## Myosin IE (MYO1E), Equus caballus

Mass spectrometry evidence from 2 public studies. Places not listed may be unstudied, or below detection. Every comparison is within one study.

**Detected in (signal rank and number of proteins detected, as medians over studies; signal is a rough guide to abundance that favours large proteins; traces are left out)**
- myofibroblasts [no. 410 of 3200 (1 study)]
- deep digital flexor tendon [no. 2000 of 3900 (1 study)]
- common digital extensor tendon [no. 2100 of 3800 (1 study)]
- superficial digital flexor tendon [no. 2300 of 4600 (1 study)]